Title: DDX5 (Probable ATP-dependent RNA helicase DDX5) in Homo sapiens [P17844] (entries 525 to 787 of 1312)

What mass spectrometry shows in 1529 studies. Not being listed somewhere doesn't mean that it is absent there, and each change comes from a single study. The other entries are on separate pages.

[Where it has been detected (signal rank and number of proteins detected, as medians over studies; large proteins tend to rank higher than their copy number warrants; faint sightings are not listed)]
NCI-H292 cells  #290 of 2000 (1 study)
glioblastoma  #380 of 3400 (8 studies, middle half 140 to 540)
LN-229 cells  #290 of 2000 (2 studies, 120 to 460)
bone marrow mesenchymal progenitor cells  #380 of 3500 (1 study)
keratinocytes  #420 of 4100 (6 studies, 190 to 1100)
U-87 MG cells  #470 of 5200 (4 studies, 51 to 680)
pericytes (Homo sapiens with Human immunodeficiency virus 1 with Severe acute respiratory syndrome coronavirus 2)  #540 of 6500 (1 study)
aortic endothelial cells  #520 of 6100 (2 studies, 520 to 530)
HMEC-1 cells  #380 of 3300 (1 study)
regulatory T cells  #370 of 3100 (1 study)
differentiated neurons  #380 of 3200 (1 study)
cartilage chondrocytes  #370 of 3100 (1 study)
memory T cells  #500 of 5500 (1 study)
pancreatic islets  #460 of 4700 (3 studies, 450 to 890)
Huh7 xenograft tumor (Homo sapiens with Mus musculus)  #450 of 4400 (1 study)
T47D cells  #440 of 4300 (8 studies, middle half 220 to 590)
MCF10A cells  #400 of 3400 (11 studies, middle half 240 to 530)
dentate gyrus  #480 of 4900 (1 study)
chorionic villi  #270 of 1500 (1 study)
BT-549 cells  #530 of 5900 (4 studies, 270 to 990)
nasal mucosa  #430 of 4000 (1 study)
breast tumor  #390 of 3200 (9 studies, middle half 320 to 410)
tumor-associated macrophages  #470 of 4700 (2 studies, 150 to 790)
osteoblasts  #580 of 7100 (1 study)
ReN-derived astrocytes  #340 of 2300 (1 study)
pericytes (Homo sapiens with Severe acute respiratory syndrome coronavirus 2)  #560 of 6500 (1 study)
SK-OV-3 cells  #440 of 3900 (5 studies, 98 to 770)
CD3+ T cells  #390 of 3100 (1 study)
HGEK-16 gingival keratinocytes (Homo sapiens with Aggregatibacter aphrophilus with Aggregatibacter actinomycetemcomitans)  #410 of 3300 (1 study)
hTERT-BJ-5ta fibroblasts  #340 of 2300 (1 study)
bone marrow leukemic blasts  #330 of 2200 (1 study)
melanoma tumor  #380 of 2700 (1 study)
synovial membrane  #600 of 7000 (1 study)
liver endothelial cells  #670 of 8400 (1 study)
cardiac endothelial cells  #670 of 8400 (1 study)
amniotic fluid cells  #380 of 2700 (1 study)
HGEK-16 gingival keratinocytes  #410 of 3100 (1 study)
HaCaT cells  #360 of 2300 (10 studies, middle half 270 to 480)
frontal lobe  #400 of 3000 (1 study)
kidney organoids  #460 of 3800 (2 studies, 390 to 540)
HGEK-16 gingival keratinocytes (Homo sapiens with Aggregatibacter actinomycetemcomitans)  #430 of 3300 (1 study)
air-liquid interface bronchial epithelial cultures (Homo sapiens with Rhinovirus C)  #330 of 1900 (1 study)
HCA2 fibroblasts  #340 of 2000 (1 study)
limbal epithelial stem cells  #490 of 4100 (1 study)
tumor  #600 of 6200 (1 study)
induced hepatocytes  #580 of 5900 (1 study)
skin tumor  #620 of 6500 (1 study)
trophectoderm stem cells  #420 of 3000 (1 study)
jejunal enteroids  #630 of 6700 (1 study)
blood outgrowth endothelial cells  #700 of 8300 (1 study)
HepAD38 cells  #510 of 4400 (1 study)
iPSC-derived macrophages  #520 of 4500 (4 studies, 200 to 770)
CaOV3 cells  #550 of 5000 (1 study)
coronary artery endothelial cells  #450 of 3100 (3 studies, 440 to 460)
iPSC-derived astrocytes  #670 of 6800 (3 studies, 240 to 2000)
OE33 cells  #550 of 4600 (2 studies, 130 to 970)
colorectal cancer organoids  #550 of 4600 (4 studies, 140 to 760)
head and neck squamous cell carcinoma tumor  #790 of 9200 (1 study)
articular chondrocytes  #700 of 7200 (1 study)
HCCLM3 cells  #630 of 5800 (1 study)
retina  #530 of 4100 (2 studies, 410 to 650)
adrenal gland  #660 of 6300 (3 studies, 200 to 810)
prostate cancer organoids  #710 of 7100 (1 study)
HGEK-16 gingival keratinocytes (Homo sapiens with Aggregatibacter aphrophilus)  #490 of 3300 (1 study)
aortic smooth muscle cells  #620 of 5300 (1 study)
transplanted colon organoids  #580 of 4700 (1 study)
teratoma  #500 of 3400 (1 study)
dental pulp stem cells  #560 of 4400 (1 study)
iPSC-derived retinal pigment epithelium  #750 of 7600 (1 study)
ovarian tumor  #740 of 7300 (3 studies, 170 to 1100)
monocyte-derived macrophages  #540 of 3900 (10 studies, middle half 450 to 680)
myoblasts (Homo sapiens with Zika virus)  #500 of 3300 (1 study)
CD8+ T cells  #420 of 2400 (4 studies, 320 to 1100)
SK-BR-3 cells  #650 of 5600 (3 studies, 430 to 1400)
endometrium  #550 of 4000 (1 study)
honeycomb cyst airway  #520 of 3500 (1 study)
ascending colon  #410 of 2300 (1 study)
myoblasts  #450 of 2700 (2 studies, 440 to 460)
differentiated SH-SY5Y cells  #320 of 1300 (1 study)
differentiated neural progenitor cells  #680 of 5900 (1 study)
bone marrow  #550 of 3800 (2 studies, 220 to 880)
colorectal tumor  #570 of 4000 (5 studies, 200 to 940)
WM989-A6-G3 cells  #150 of 280 (1 study)
skin fibroblasts  #560 of 3900 (10 studies, middle half 440 to 970)
iPSC-derived cortical neurons  #660 of 5500 (2 studies, 400 to 930)
HCT-15 cells  #690 of 5900 (2 studies, 91 to 1300)
organotypic epidermis  #740 of 6700 (1 study)
EBC-1 cells  #640 of 5000 (2 studies, 630 to 660)
neuroblastoma cells  #360 of 1600 (3 studies, 68 to 390)
OVSAHO cells  #650 of 5000 (1 study)
LX-2 cells  #790 of 7300 (2 studies, 500 to 1100)
testis  #570 of 3900 (2 studies, 430 to 720)
LGG275 astrocytoma cells  #680 of 5300 (1 study)
skin organoid epidermis  #780 of 7100 (1 study)
craniopharyngioma  #570 of 3600 (1 study)
podocytes  #490 of 2700 (2 studies, 210 to 760)
internal thoracic artery endothelial cells  #520 of 3000 (1 study)
midbrain organoids  #630 of 4400 (2 studies, 480 to 790)
patient-derived glioblastoma cells  #610 of 4100 (1 study)
pancreatic tumor epithelium  #540 of 3200 (1 study)
patient-derived tumoroids  #780 of 6600 (1 study)
breast  #490 of 2600 (5 studies, 340 to 1200)
vertebra bone marrow  #710 of 5400 (1 study)
intestine  #500 of 2600 (1 study)
UPMM3 cells  #560 of 3200 (1 study)
spleen  #560 of 3200 (1 study)
hair shaft  #210 of 440 (1 study)
synovial fibroblasts  #770 of 6000 (1 study)
iris  #520 of 2800 (1 study)
granulosa cells  #630 of 4000 (4 studies, 320 to 1000)
vertebra  #760 of 5700 (1 study)
gastric tumor tissue immune cells  #410 of 1600 (1 study)
H292 cells  #410 of 1700 (1 study)
monocytes  #540 of 2900 (4 studies, 420 to 1200)
circulating osteoprogenitor cells  #540 of 2900 (1 study)
pelvis  #750 of 5400 (1 study)
iPSC-derived neural stem cells (Homo sapiens with Zika virus)  #400 of 1500 (1 study)
small airway  #520 of 2600 (1 study)
bone marrow mesenchymal stromal cells  #720 of 4800 (2 studies, 640 to 790)
iPSC-derived neural stem cells  #400 of 1500 (1 study)
OSU-CLL cells  #300 of 840 (1 study)
pelvis bone marrow  #780 of 5500 (1 study)
microglia  #900 of 7200 (1 study)
cerebellum  #650 of 3700 (4 studies, 460 to 1600)
naive B cells  #610 of 3300 (2 studies, 110 to 1100)
umbilical cord blood  #500 of 2200 (1 study)
liver spheroids  #660 of 3700 (2 studies, 580 to 730)
intestinal epithelial cell monolayers  #800 of 5500 (1 study)
tonsil  #650 of 3600 (2 studies, 610 to 690)
decidua  #470 of 1900 (1 study)
skin  #640 of 3400 (11 studies, middle half 560 to 920)
cardiac organoids  #800 of 5200 (2 studies, 460 to 1100)
OE19 cells  #630 of 3200 (1 study)
placenta barrier model  #930 of 7000 (1 study)
B-ALL cells  #480 of 1800 (1 study)
gastric tumor tissue  #430 of 1500 (1 study)
enteroids  #890 of 6300 (1 study)
Huh-7 Lunet cells  #590 of 2700 (1 study)
MDA-MB-415 cells  #720 of 4000 (1 study)
primary hepatocytes  #840 of 5400 (2 studies, 470 to 1200)
liver metastasis  #960 of 7000 (1 study)
UPMD2 cells  #650 of 3200 (1 study)
heart  #750 of 4200 (3 studies, 690 to 1700)
iPSC-derived midbrain dopaminergic neurons  #960 of 6800 (2 studies, 740 to 1200)
KURAMOCHI cells  #830 of 5100 (1 study)
stem cell-derived cardiomyocyte aggregates  #740 of 4000 (1 study)
MSTO-211H spheroids  #220 of 360 (1 study)
glioblastoma tumor  #670 of 3100 (1 study)
dermal fibroblasts  #870 of 5300 (10 studies, middle half 470 to 940)
K029A cells  #980 of 6600 (1 study)
skin dermal-epidermal junction  #360 of 920 (1 study)
thoracic aorta  #1000 of 6800 (1 study)
colon  #800 of 4300 (9 studies, middle half 740 to 1000)
HCC1937 cells  #780 of 4100 (1 study)
iPSC-derived neural stem cells (Homo sapiens with Dengue virus)  #480 of 1500 (1 study)
coronary artery smooth muscle cells  #740 of 3600 (2 studies, 740 to 750)
thyroid gland  #800 of 4100 (2 studies, 760 to 830)
kidney tubulointerstitium  #1000 of 6800 (1 study)
paraganglioma  #730 of 3500 (1 study)
occipital cortex  #780 of 3800 (1 study)
prostate  #860 of 4700 (2 studies, 630 to 1100)
epidermis of skin equivalent  #760 of 3700 (1 study)
epithelium overlying fibroblastic foci  #640 of 2500 (1 study)
pancreatic tumor  #910 of 5100 (4 studies, 490 to 1000)
HFE145 cells  #630 of 2400 (1 study)
endometrial stromal cells  #460 of 1300 (1 study)
monocyte-derived dendritic cells  #600 of 2100 (1 study)
urinary bladder  #720 of 3100 (2 studies, 470 to 970)
lung airway cells  #500 of 1500 (1 study)
H4 neuroglioma cells  #770 of 3500 (1 study)
monocytes (Homo sapiens with Zika virus)  #700 of 2800 (1 study)
placental villi (Homo sapiens with Zika virus)  #750 of 3200 (1 study)
rectal cancer  #840 of 4000 (1 study)
esophagus  #700 of 2800 (6 studies, 120 to 1100)
exocrine pancreas  #1000 of 5800 (2 studies, 820 to 1200)
right atrial appendage  #840 of 3900 (1 study)
MKN45 cells  #660 of 2400 (1 study)
proximal colon  #530 of 1600 (1 study)
distal colon  #530 of 1600 (1 study)
placental villi  #770 of 3200 (1 study)
kidney  #770 of 3200 (7 studies, 650 to 1400)
jejunal mucosa  #1100 of 6400 (1 study)
lung  #730 of 2900 (8 studies, middle half 460 to 860)
low-grade serous ovarian cancer cells  #800 of 3400 (1 study)
glomeruli  #860 of 3800 (2 studies, 720 to 1000)
jejunal enterocytes  #1100 of 6200 (1 study)
cardiac microtissue  #810 of 3300 (1 study)
ileum  #840 of 3500 (1 study)
lung alveoli  #590 of 1700 (1 study)
macrophages  #880 of 3600 (2 studies, 660 to 1100)
Huh7 cells (Homo sapiens with Zika virus)  #620 of 1800 (1 study)
prefrontal cortex  #1400 of 8500 (1 study)
Huh7 cells (Homo sapiens with Poliovirus)  #630 of 1800 (1 study)
menstrual blood-derived mesenchymal stem cells  #540 of 1300 (1 study)
mature scar  #570 of 1400 (1 study)
stratum corneum  #900 of 3500 (1 study)
CD8+ T cell clones  #820 of 2800 (1 study)
parietal cortex  #940 of 3700 (1 study)
UPMM2 cells  #850 of 3000 (1 study)
carotid atherosclerotic plaque  #1000 of 4400 (1 study)
pancreas  #930 of 3600 (6 studies, 780 to 1200)
SNU-475 cells  #500 of 1000 (1 study)
monocyte-derived mature dendritic cells  #980 of 3900 (1 study)
mature monocyte-derived dendritic cells  #960 of 3800 (1 study)
glomerulus  #670 of 1800 (4 studies, 620 to 810)
Huh7 cells (Homo sapiens with Dengue virus)  #670 of 1800 (1 study)
epidermal keratinocytes  #860 of 2900 (3 studies, 230 to 900)
endometrial organoids  #510 of 1100 (1 study)
BT40 cells  #1100 of 4600 (1 study)
embryo  #550 of 1200 (1 study)
monocyte-derived mature dendritic cells (Homo sapiens with Human alphaherpesvirus 2)  #1000 of 3900 (1 study)
colon goblet cells  #1300 of 6800 (1 study)
myospheres  #800 of 2500 (1 study)
meningioma  #520 of 1100 (1 study)
NUGC-4 cells  #790 of 2300 (1 study)
mature monocyte-derived dendritic cells (Homo sapiens with human herpesvirus 2)  #1000 of 3800 (1 study)
skin mast cells  #910 of 2900 (1 study)
germinal vesicle oocytes  #1300 of 6000 (1 study)
iPSC-derived skeletal muscle cells  #580 of 1200 (1 study)
HFF cells infected with parasites (Toxoplasma gondii with Homo sapiens)  #1100 of 4000 (1 study)
myotubes  #850 of 2500 (3 studies, 520 to 1200)
skin-derived mast cells  #1100 of 4100 (1 study)
QH cells  #1000 of 3500 (1 study)
adipocytes  #1100 of 3700 (2 studies, 840 to 1300)
kidney cortex  #1200 of 4600 (2 studies, 1100 to 1300)
cerebral cortex  #1300 of 5500 (5 studies, 480 to 2400)
bile duct  #920 of 2800 (2 studies, 330 to 1500)
exocrine pancreas parenchyma  #870 of 2500 (1 study)
skeletal muscle myotubes  #1000 of 3400 (2 studies, 890 to 1200)
temporal cortex  #1200 of 4800 (2 studies, 740 to 1700)
B cells  #950 of 2900 (3 studies, 560 to 1100)
epidermis  #810 of 2100 (4 studies, 410 to 1100)
adipose tissue mast cells  #980 of 3000 (1 study)
HepaRG cells  #840 of 2200 (3 studies, 560 to 1600)
hippocampal graft (Homo sapiens with Mus musculus)  #1600 of 7600 (1 study)
monocyte-derived mature dendritic cells (Homo sapiens with Human alphaherpesvirus 1)  #1100 of 3900 (1 study)
SGBS preadipocytes  #930 of 2600 (1 study)
gastric tumor stroma  #720 of 1500 (1 study)
brain  #1200 of 4500 (4 studies, 1200 to 1500)
terminal ileum  #720 of 1500 (1 study)
colon mucosa  #1100 of 3700 (4 studies, 870 to 1300)
fibroblastic foci  #820 of 2000 (2 studies, 560 to 1100)
cultured adipocytes  #1400 of 6000 (1 study)
bronchoalveolar lavage fluid  #1300 of 4600 (1 study)
skeletal muscle organoids  #560 of 920 (1 study)
oral squamous cell carcinoma tissue  #770 of 1700 (1 study)
high-grade glioma  #1100 of 3500 (2 studies, 640 to 1600)
maternal-fetal contact region  #660 of 1200 (1 study)
mature monocyte-derived dendritic cells (Homo sapiens with human herpesvirus 1)  #1200 of 3800 (1 study)
lymph node  #860 of 2000 (1 study)
striatum  #560 of 840 (1 study)
pancreatic tumor stroma  #850 of 1900 (1 study)
PANC-1 and stellate cell co-culture  #920 of 2200 (1 study)
intestinal organoid monolayers (Homo sapiens with microbial community)  #1600 of 6300 (1 study)
pancreatic stroma  #880 of 2000 (1 study)
temporal lobe  #1200 of 3800 (1 study)
liver  #1400 of 4700 (20 studies, middle half 1000 to 1600)
sonicate fluid  #1000 of 2700 (1 study)
frontal cortex  #1200 of 3700 (5 studies, 920 to 2900)
cardiac fibroblasts  #1100 of 3200 (2 studies, 740 to 1500)
duodenum  #780 of 1500 (1 study)
ileal surface epithelium  #660 of 1100 (1 study)
skull bone marrow  #1300 of 4300 (1 study)